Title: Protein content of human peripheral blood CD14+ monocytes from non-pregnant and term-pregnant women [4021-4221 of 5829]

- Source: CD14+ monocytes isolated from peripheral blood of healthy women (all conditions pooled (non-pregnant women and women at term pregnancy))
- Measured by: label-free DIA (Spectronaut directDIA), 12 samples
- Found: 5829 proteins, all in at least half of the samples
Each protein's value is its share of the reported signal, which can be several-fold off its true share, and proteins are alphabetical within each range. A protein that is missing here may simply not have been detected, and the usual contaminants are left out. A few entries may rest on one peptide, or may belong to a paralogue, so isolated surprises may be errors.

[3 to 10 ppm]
Gene	Accession
ALG9	Q9H6U8
ANAPC4	Q9UJX5
ATPAF2	Q8N5M1
BCKDK	O14874
CLC	Q05315
COG3	Q96JB2
COG4	Q9H9E3
COG8	Q96MW5
DNAAF10	Q96MX6
DNAJB14	Q8TBM8
DZIP3	Q86Y13
EMG1	Q92979
FAM20B	O75063
FNBP4	Q8N3X1
HEATR1	Q9H583
INPP4A	Q96PE3
ISY1	Q9ULR0
MED4	Q9NPJ6
MRPL40	Q9NQ50
MSH3	P20585
MTIF3	Q9H2K0
NCCRP1	Q6ZVX7
NEDD4	P46934
NLRX1	Q86UT6
NOP16	Q9Y3C1
NR3C1	P04150
NSMAF	Q92636
PABPC1L	Q4VXU2
PCYT2	Q99447
RCN2	Q14257
RPL36A/RPL36AL	P83881
RRM1	P23921
RXRB	P28702
SERPING1	P05155
SIGIRR	Q6IA17
SLC27A4	Q6P1M0
SMC5	Q8IY18
SON	H7C1M2
SP1	P08047
TMEM87A	Q8NBN3
TMEM97	Q5BJF2
VAMP3	Q15836
WDR13	Q9H1Z4
WDR45B	Q5MNZ6

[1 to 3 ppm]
Symbol	Accession
AARS2	Q5JTZ9
ACOT2/ACOT1	P49753
AGAP2	Q99490
ALOX12	P18054
AP1S1	P61966
APH1B	Q8WW43
APOBEC3F	Q8IUX4
ARID1B	Q8NFD5
ARL6IP6	Q8N6S5
ARMC10	Q8N2F6
ATF7IP	Q6VMQ6
ATG4C	Q96DT6
ATP2C1	P98194
B3GAT3	O94766
BDH2	Q9BUT1
BLOC1S6	Q9UL45
CCDC88C	Q9P219
CENPB	P07199
CERS6	Q6ZMG9
CLASP1	Q7Z460
CLN5	O75503
CMC4	P56277
COPS8	Q99627
CP	P00450
CPQ	Q9Y646
CRTAC1	Q9NQ79
CSGALNACT2	Q8N6G5
DCAKD	Q8WVC6
DENND1A	Q8TEH3
DFFA	O00273
DHCR7	Q9UBM7
DIMT1	Q9UNQ2
DMAP1	Q9NPF5
ECM1	Q16610
EMILIN1	Q9Y6C2
EPX	P11678
FBXL18	Q96ME1
FGFR1OP2	Q9NVK5
FHIT	P49789
FIP1L1	Q6UN15
FLCN	Q8NFG4
GASK1B	Q6UWH4
GBA1	P04062
GC	P02774
GCLM	P48507
GGT3P/GGT1/GGT2P	A6NGU5
GNA15	P30679
GON7	Q9BXV9
GOSR1	O95249
GPAT3	Q53EU6
HGSNAT	Q68CP4
HIKESHI	Q53FT3
IDI1	Q13907
IFITM1/IFITM3/IFITM2	P13164
IGHG2	P01859
IK	Q13123
INTS5	Q6P9B9
IPO4	Q8TEX9
IRF2	P14316
ISCU	Q9H1K1
JTB	O76095
KCNJ18/KCNJ12	B7U540
KDM1B	Q8NB78
KL	Q9UEF7
KNTC1	P50748
LSM1	O15116
LYPLA2	O95372
MALT1	Q9UDY8
MAN1B1	Q9UKM7
MAP3K7	O43318
MCEE	Q96PE7
MECP2	P51608
MECR	Q9BV79
METTL13	Q8N6R0
METTL3	Q86U44
MGLL	Q99685
MICAL2	O94851
MIER1	Q8N108
MIS12	Q9H081
MKKS	Q9HB66
MRPL2	Q5T653
MRPS17	Q9Y2R5
MRPS2	Q9Y399
MRPS26	Q9BYN8
MS4A3	Q96HJ5
MSRB1	Q9NZV6
MTHFS	P49914
N4BP1	O75113
NAT1	P18440
NCK2	O43639
NDC1	Q9BTX1
NDUFAF2	Q8N183
NOL11	Q9H8H0
NOLC1	Q14978
NUDCD2	Q8WVJ2
NUMA1	A0A087WY61
P2RY13	Q9BPV8
PAK1IP1	Q9NWT1
PCBP3	P57721
PELO	Q9BRX2
PHF3	Q92576
PIK3CB	P42338
PITPNM1	O00562
PLEKHO1	Q53GL0
POF1B	Q8WVV4
PPP6R2	O75170
PTAFR	P25105
PWP2	Q15269
QPCTL	Q9NXS2
RALBP1	Q15311
RBBP9	O75884
RBM45	Q8IUH3
RBM5	P52756
RMND1	Q9NWS8
RNF114	Q9Y508
RNF170	Q96K19
RNF214	Q8ND24
RNF7	Q9UBF6
RPF2	Q9H7B2
RRM2B	Q7LG56
SAP30BP	Q9UHR5
SDHC	Q99643
SDR39U1	Q9NRG7
SEPHS2	Q99611
SERINC1	Q9NRX5
SLC11A1	P49279
SLC16A1	P53985
SLC25A15	Q9Y619
SLC9A6	Q92581
SNX11	Q9Y5W9
SPRYD4	Q8WW59
SRGN	P10124
STEAP3	Q658P3
SUZ12	Q15022
SYAP1	Q96A49
SZRD1	Q7Z422
TAX1BP3	O14907
TBC1D17	Q9HA65
TESC	Q96BS2
TGS1	Q96RS0
TLR7	Q9NYK1
TNFSF14	O43557
TOMM34	Q15785
TOR1AIP2	Q8NFQ8
TRAF6	Q9Y4K3
TREX1	Q9NSU2
TRIM14	Q14142
TRIP13	Q15645
UBE2F	Q969M7
UBE2J1	Q9Y385
UFSP2	Q9NUQ7
VMP1	Q96GC9
VSTM1	Q6UX27
WASHC3	Q9Y3C0
XPO6	Q96QU8
YBX3	P16989
YIF1A	O95070